**Far1, Fatty acyl-CoA reductase 1, Rattus norvegicus**

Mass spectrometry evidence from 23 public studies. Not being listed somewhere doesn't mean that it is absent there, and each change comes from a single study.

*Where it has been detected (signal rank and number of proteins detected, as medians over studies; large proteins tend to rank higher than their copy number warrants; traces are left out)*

heart primordium: rank 1100 of 7200 (1 study)
primitive heart tube: rank 1200 of 7100 (1 study)
cultured neuronal cells: rank 1200 of 6300 (1 study)
INS-1 832/13 cells: rank 930 of 3200 (1 study)
R28 cells: rank 1500 of 4200 (1 study)
RCS cells: rank 1400 of 3400 (1 study)
bone marrow mesenchymal stromal cells: rank 2200 of 7300 (1 study)
INS-1E cells: rank 2800 of 10000 (1 study)
oligodendrocyte precursor cells: rank 1700 of 3400 (1 study)
astrocytes: rank 1800 of 3700 (1 study)
PC12 cells: rank 1900 of 3600 (1 study)
trigeminal ganglion: rank 2200 of 4800 (1 study)
NR8383 cells: rank 2600 of 6000 (1 study)
spinal cord: rank 2500 of 5500 (2 studies, 1900 to 3200)
prostate: rank 2500 of 3900 (1 study)
INS-1 cells: rank 3100 of 5000 (1 study)
heart: rank 3800 of 6700 (1 study)
kidney tubules: rank 4000 of 5900 (1 study)

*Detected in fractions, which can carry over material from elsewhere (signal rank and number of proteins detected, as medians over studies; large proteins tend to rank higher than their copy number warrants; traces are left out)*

L6 myoblasts, membranes: rank 130 of 6200 (1 study)
INS-1E cells, membranes: rank 1300 of 9300 (1 study)

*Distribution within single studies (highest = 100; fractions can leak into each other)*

fractions of INS-1E cells: membranes 100, whole 36, nucleus 22

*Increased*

angiotumoroids of primary rat breast tumor cells co-cultured with adipose-derived microvascular fragments in low-attachment culture vs spheroids of rat adipose-derived microvascular fragments grown in low-attachment culture; angiotumoroid (tumor cells plus microvascular fragments) vs microvascular fragment spheroid: 1.8x (n=4)
colonic epithelial cells isolated from male Wistar Munich rats; bile acid diet (1% w/w, 10 days) vs control diet: 1.4x (n=5)
rat INS-1E insulinoma cells; palmitate 0.4 mM (24 h) vs untreated: 2.7x (n=2)
neonatal rat ventricular myocytes in culture; Tbx18 transduction vs GFP transduction: 1.3x (n=5)

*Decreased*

membrane-enriched fraction of rat L6 myoblast cell line differentiated into myotubes; 7-day myotubes vs undifferentiated myoblasts: 1.6x (n=3)
rat RCS chondrosarcoma cells; Torin1 vs untreated, wild type: 3.4x (n=4)
rat RCS chondrosarcoma cells; Torin1 vs untreated, Fam134a knockout: 3.1x (n=4)
rat RCS chondrosarcoma cells; Torin1 vs untreated, Fam134a/b/c triple knockout: 1.9x (n=4)
rat RCS chondrosarcoma cells; Torin1 vs untreated, Tex264 knockout: 2.7x (n=4)

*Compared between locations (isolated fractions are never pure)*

Rattus norvegicus INS-1E cells; membrane fraction vs total lysate: 2.3x higher (n=3)
Rattus norvegicus INS-1E cells; nucleus vs total lysate: 1.7x lower (n=3)